== Homo sapiens SETD2 Histone-lysine N-methyltransferase SETD2 (entries 1 to 209 of 418) ==

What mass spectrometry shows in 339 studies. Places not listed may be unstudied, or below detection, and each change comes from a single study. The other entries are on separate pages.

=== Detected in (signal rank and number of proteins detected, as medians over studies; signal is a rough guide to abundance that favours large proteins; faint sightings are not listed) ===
OCI-Ly1 cells | no. 650 of 7900 (1 study)
RCC4 cells | no. 660 of 6300 (1 study)
RC-K8 cells | no. 810 of 7800 (1 study)
JJN-3 cells | no. 940 of 8400 (1 study)
LM2 cells | no. 1100 of 7400 (1 study)
KBM-7 cells | no. 1200 of 7500 (1 study)
cultured breast cell line | no. 1100 of 6900 (1 study)
NALM-6 cells | no. 1200 of 8100 (1 study)
D283 Med cells | no. 1400 of 9600 (1 study)
MEL202 R625G-DEG cells | no. 1400 of 7900 (1 study)
embryoid bodies | no. 1400 of 7200 (1 study)
K029A cells | no. 1300 of 6600 (1 study)
iPSC-derived neural cells | no. 1500 of 8300 (1 study)
NCI-H929 cells | no. 1600 of 8500 (1 study)
Mast97 cells | no. 1800 of 8700 (1 study)
KM12L4a cells | no. 1500 of 5600 (1 study)
MAST109 cells | no. 1900 of 8700 (1 study)
iPSC-derived midbrain progenitor cells | no. 1700 of 6700 (1 study)
soleus muscle | no. 1600 of 5800 (1 study)
embryonic stem cells | no. 1900 of 8000 (4 studies, 860 to 2500)
NCI-H1568 cells | no. 1800 of 7200 (1 study)
fibroblasts (Homo sapiens with Human betaherpesvirus 5) | no. 1800 of 6900 (1 study)
TIG-3 cells | no. 1800 of 6700 (1 study)
cancer cell lines | no. 2000 of 7300 (1 study)
KCNR cells | no. 2200 of 8700 (1 study)
colon goblet cells | no. 2100 of 6800 (1 study)
Huh7 cells (Homo sapiens with MERS coronavirus) | no. 2100 of 6900 (1 study)
renal proximal tubular epithelial cells | no. 2200 of 7500 (1 study)
colon organoids | no. 2200 of 7500 (1 study)
renal proximal tubular epithelial cells (Homo sapiens with BK polyomavirus) | no. 2300 of 7500 (1 study)
MOLT-4 cells | no. 2000 of 5600 (2 studies, 1300 to 2700)
T-ALL cells | no. 2300 of 7500 (1 study)
Huh7 cells (Homo sapiens with Severe acute respiratory syndrome coronavirus 2) | no. 2400 of 7600 (1 study)
SEM cells | no. 2500 of 8100 (1 study)
A375 cells | no. 2500 of 8000 (3 studies, 1300 to 4800)
urothelial cells | no. 2400 of 7500 (1 study)
urothelial cells (Homo sapiens with BK polyomavirus) | no. 2500 of 7500 (1 study)
iPSC-derived neuronal cells | no. 2500 of 7600 (1 study)
IMR-32 cells | no. 1600 of 3200 (1 study)
BT-20 cells | no. 2600 of 8100 (1 study)
N/TERT-1 keratinocytes | no. 2400 of 6900 (1 study)
K562 cells | no. 2500 of 7100 (15 studies, middle half 2000 to 4200)
iPSC-derived retinal pigment epithelium | no. 2600 of 7600 (1 study)
293T cells | no. 2600 of 7600 (1 study)
293T cells (Homo sapiens with Severe acute respiratory syndrome coronavirus 2) | no. 2600 of 7600 (1 study)
THP-1 cells | no. 2400 of 6000 (6 studies, 1600 to 4300)
foreskin fibroblasts | no. 2600 of 7200 (1 study)
transplanted colon organoids | no. 2100 of 4700 (1 study)
trophectoderm-like cells | no. 2900 of 8600 (1 study)
1321N1 cells | no. 3200 of 11000 (1 study)
CD4+ T cells | no. 2800 of 7700 (1 study)
CD34+ hematopoietic stem/progenitor cells | no. 2700 of 7000 (1 study)
fibroblasts (Homo sapiens with Murine respirovirus) | no. 2800 of 7300 (1 study)
HFFF-TERT fibroblasts | no. 2700 of 6900 (2 studies, 2100 to 3300)
GP2d cells | no. 2600 of 6200 (1 study)
HFFF-TERT fibroblasts (Homo sapiens with Vaccinia virus) | no. 2800 of 6900 (2 studies, 2100 to 3400)
SNU-C5 cells (Homo sapiens with Escherichia coli) | no. 3200 of 9100 (1 study)
HaCaT cells (Homo sapiens with Human alphaherpesvirus 1) | no. 2600 of 5800 (1 study)
TEX cells | no. 2800 of 6800 (1 study)
SH-SY5Y cells | no. 3100 of 8600 (8 studies, middle half 2200 to 4100)
SNU-C5 cells | no. 3000 of 8000 (1 study)
HT-1080 cells | no. 3100 of 8500 (2 studies, 2800 to 3400)
Huh7 cells | no. 3000 of 7600 (5 studies, 1800 to 6600)
stem cell-derived cerebral organoids | no. 2600 of 5600 (1 study)
fibroblasts | no. 3000 of 7300 (3 studies, 2800 to 4100)
HL-60 cells | no. 2600 of 5600 (2 studies, 2100 to 3000)
SUM159PT cells | no. 2800 of 6400 (2 studies, 2100 to 3400)
Flp-In T-REx 293 cells | no. 3200 of 8300 (1 study)
QBI-293 cells | no. 2900 of 7000 (1 study)
Hs 578T cells | no. 2600 of 5500 (1 study)
pancreas | no. 2800 of 6200 (1 study)
bone marrow plasma cells | no. 2800 of 5900 (1 study)
acute myeloid leukemia cells | no. 2400 of 4300 (1 study)
VCaP cells | no. 3100 of 7100 (1 study)
A549 cells (Homo sapiens with Simian adenovirus Y25 with Severe acute respiratory syndrome coronavirus 2) | no. 2900 of 6400 (1 study)
Huh7 cells (Homo sapiens with SARS coronavirus) | no. 2900 of 6500 (1 study)
tonsil | no. 2600 of 5000 (1 study)
HAP1 cells | no. 3200 of 7200 (8 studies, middle half 2800 to 4600)
OVCAR-8 cells | no. 3000 of 6600 (1 study)
A549-ACE2 cells | no. 3000 of 6300 (1 study)
LS180 cells | no. 3900 of 11000 (1 study)
HLE-B3 cells | no. 2600 of 4600 (1 study)
glioblastoma cells | no. 3200 of 7200 (1 study)
hCMEC/D3 cells | no. 2200 of 3200 (1 study)
U937 cells | no. 3000 of 6100 (4 studies, 1500 to 4000)
Merkel cell carcinoma xenograft tumor (Homo sapiens with Mus musculus) | no. 4000 of 11000 (1 study)
A549-ACE2 cells (Homo sapiens with Severe acute respiratory syndrome coronavirus 2) | no. 3100 of 6300 (1 study)
pancreatic cancer cells | no. 3000 of 5900 (2 studies, 2400 to 3600)
tumor | no. 3100 of 6200 (1 study)
PANC-1 cells | no. 3700 of 8600 (1 study)
AML cells | no. 3000 of 5700 (1 study)
U1 cells (Homo sapiens with Human immunodeficiency virus 1) | no. 3300 of 6400 (1 study)
SCaBER cells | no. 3000 of 5400 (1 study)
HUVEC-CS cells | no. 3200 of 5900 (1 study)
HEK293T cells | no. 3500 of 7100 (20 studies, middle half 2300 to 4000)
Ishikawa cells | no. 3400 of 6800 (1 study)
NB1 cells | no. 3800 of 8300 (2 studies, 2900 to 4800)
HEK293 cells | no. 3600 of 7200 (18 studies, middle half 2800 to 4100)
hTERT RPE-1 cells | no. 3700 of 7800 (2 studies, 3500 to 3900)
DKFZ-BT40 cells | no. 3100 of 5600 (1 study)
HFFF-TERT fibroblasts (Homo sapiens with Human betaherpesvirus 5) | no. 3500 of 7000 (2 studies, 3200 to 3900)
induced pluripotent stem cells | no. 3700 of 7800 (10 studies, middle half 3500 to 4300)
BT-549 cells | no. 3600 of 7200 (2 studies, 3300 to 3900)
peripheral blood mononuclear cells | no. 3200 of 5900 (1 study)
KG-1a cells | no. 3300 of 6000 (1 study)
1BR3-hTERT cells | no. 3600 of 7400 (1 study)
iPSC-derived microglia | no. 3400 of 6500 (1 study)
MDA-MB-468 cells | no. 3900 of 8200 (2 studies, 3800 to 3900)
neural progenitor cells | no. 3700 of 7500 (2 studies, 3600 to 3700)
HT-29 cells | no. 3900 of 8300 (2 studies, 2400 to 5400)
MDA-MB-231 cells | no. 3400 of 6400 (11 studies, middle half 2500 to 3900)
HMy2.C1R cells | no. 3800 of 7700 (1 study)
iPSC-derived cardiomyocytes | no. 4000 of 8500 (2 studies, 3800 to 4200)
MIA PaCa-2 cells | no. 3500 of 6500 (4 studies, 2400 to 4600)
hESC-derived organoids | no. 3700 of 7200 (1 study)
GSC456 glioblastoma stem cells | no. 3600 of 7000 (1 study)
RKO cells | no. 3700 of 7100 (4 studies, 1800 to 3800)
Calu-3 cells | no. 3800 of 7400 (1 study)
HFFF2 cells (Homo sapiens with Human betaherpesvirus 5) | no. 3600 of 6800 (1 study)
Kasumi-1 cells | no. 3000 of 4500 (1 study)
SW1990 cells | no. 3700 of 7000 (1 study)
A549 cells (Homo sapiens with Influenza A virus) | no. 4200 of 8800 (2 studies, 2200 to 6200)
OPM-2 cells | no. 4000 of 8100 (1 study)
colorectal cancer organoids | no. 3600 of 6200 (1 study)
LP-1 cells | no. 4100 of 8100 (1 study)
cervical squamous cell carcinoma cells | no. 3600 of 6300 (1 study)
Caco-2 cells (Homo sapiens with Severe acute respiratory syndrome coronavirus 2) | no. 3900 of 7400 (1 study)
HEL92.1.7 cells | no. 3500 of 5800 (1 study)
OCI-AML2 cells | no. 3300 of 5200 (2 studies, 3000 to 3600)
RS4;11 cells | no. 3500 of 5800 (1 study)
MM.1S cells | no. 3800 of 7000 (3 studies, 1800 to 4000)
HFFF2 cells | no. 3800 of 6700 (1 study)
mesenchymal stem cells | no. 3800 of 6900 (2 studies, 3300 to 4300)
DKFZ-BT66 cells | no. 3500 of 5700 (1 study)
HFFF-TERT fibroblasts (Homo sapiens with human cytomegalovirus) | no. 3500 of 5800 (1 study)
Jurkat cells | no. 4000 of 7500 (7 studies, 390 to 4600)
MDA-MB-231-LM2 cells | no. 3500 of 5600 (1 study)
A549-hACE2 cells (Homo sapiens with Severe acute respiratory syndrome coronavirus 2) | no. 3800 of 6700 (1 study)
LS1034 cells | no. 4100 of 7900 (1 study)
Mono-Mac-6 cells | no. 3600 of 6000 (1 study)
lymphoma cell lines | no. 4500 of 9100 (1 study)
A549-hACE2 cells | no. 3800 of 6700 (1 study)
SK-MEL-147 cells | no. 4200 of 8000 (1 study)
U2OS cells | no. 4100 of 7500 (6 studies, 2200 to 5100)
PLB-985 cells | no. 3600 of 5900 (1 study)
MCF7 cells | no. 3900 of 6900 (11 studies, middle half 2700 to 4600)
giant cell tumor of bone cells | no. 4000 of 7000 (1 study)
HCT116 cells | no. 3900 of 6700 (10 studies, middle half 2900 to 4100)
T47D cells | no. 3800 of 6200 (2 studies, 3500 to 4000)
OVCAR-3 cells | no. 4500 of 8700 (2 studies, 4000 to 4900)
Hep3B2.1-7 cells | no. 3900 of 6600 (1 study)
HEK293T cells (Homo sapiens with Severe acute respiratory syndrome coronavirus 2) | no. 3500 of 5200 (1 study)
SK-MEL-28 cells | no. 5000 of 11000 (1 study)
NB4 cells | no. 3700 of 6000 (1 study)
EOL-1 cells | no. 3700 of 5900 (1 study)
SET-2 cells | no. 3700 of 5900 (1 study)
SKM-1 cells | no. 3700 of 6000 (1 study)
LM3 cells | no. 3500 of 5300 (1 study)
Caco-2 cells | no. 4100 of 7100 (2 studies, 3900 to 4300)
cultured cancer cells | no. 4500 of 8300 (1 study)
PL-21 cells | no. 3700 of 5700 (1 study)
MM6 cells | no. 3800 of 5900 (1 study)
ARPE-19 cells | no. 4500 of 8300 (1 study)
lentoid bodies | no. 4600 of 8700 (1 study)
SK-N-BE(2) cells | no. 3800 of 6000 (1 study)
SD-1 cells | no. 3800 of 5700 (1 study)
prostate cancer cells | no. 4900 of 9600 (1 study)
KM12 cells | no. 3700 of 5500 (2 studies, 2700 to 4700)
Ramos cells | no. 4100 of 6600 (1 study)
LPS141 cells | no. 4600 of 8200 (1 study)
A549 cells | no. 4200 of 6900 (9 studies, middle half 2900 to 4900)
MCF7 and T47D cells | no. 4300 of 7400 (1 study)
iPSC-derived macrophages | no. 4800 of 9100 (1 study)
Calu-3 cells (Homo sapiens with Severe acute respiratory syndrome coronavirus 2) | no. 4300 of 7400 (2 studies, 4100 to 4600)
iPSC-derived dopaminergic neurons | no. 4700 of 8800 (1 study)
OCI-AML5 cells | no. 3900 of 5900 (1 study)
T-REx-293 cells | no. 4800 of 8900 (1 study)
bone marrow mesenchymal stem cells | no. 4300 of 7100 (1 study)
ML-2 cells | no. 3900 of 5800 (1 study)
GAMG cells | no. 4300 of 7000 (2 studies, 4000 to 4600)
OV231 cells | no. 4400 of 7200 (1 study)
OCI-AML3 cells | no. 4000 of 6000 (1 study)
A431 cells | no. 4600 of 8000 (2 studies, 4000 to 5300)
KG-1 cells | no. 4000 of 6000 (1 study)
breast | no. 4000 of 5900 (1 study)
SIG-M5 cells | no. 4000 of 5800 (1 study)
EA.hy926 cells | no. 4600 of 7900 (2 studies, 4600 to 4700)
osteosarcoma cells | no. 4400 of 7100 (1 study)
iPSC-derived astrocytes (Homo sapiens with JC polyomavirus) | no. 4600 of 7600 (1 study)
neural stem cells | no. 4900 of 8400 (2 studies, 4700 to 5100)
kidney tubular epithelial cells | no. 5200 of 9200 (1 study)
HPAC cells | no. 4200 of 6100 (1 study)
SW620 cells | no. 4600 of 7200 (2 studies, 4300 to 4900)
Ewing sarcoma cells | no. 4600 of 7300 (1 study)
SW480 cells | no. 4600 of 7400 (6 studies, 2900 to 5800)
MCF10A cells | no. 4700 of 7500 (2 studies, 3800 to 5600)
Flp-In 293 cells | no. 4800 of 7700 (1 study)
PC-3 cells | no. 4900 of 8300 (2 studies, 4300 to 5600)
HMC3 cells | no. 4900 of 8100 (2 studies, 4800 to 4900)
NCI-H1975 cells | no. 4900 of 7900 (1 study)
HaCaT cells | no. 5000 of 8400 (3 studies, 2500 to 5800)
BLM cells | no. 4800 of 7700 (1 study)
HepG2 cells | no. 5000 of 8200 (6 studies, 3200 to 5500)
A2780 cells | no. 4700 of 7300 (1 study)
mammary xenograft tumor (Homo sapiens with Mus musculus) | no. 5000 of 8100 (1 study)
KYSE-270 cells | no. 5100 of 8300 (1 study)
TT cells | no. 5100 of 8100 (1 study)
U-87 MG cells | no. 4800 of 7400 (1 study)
induced neurons | no. 4900 of 7600 (3 studies, 2000 to 5100)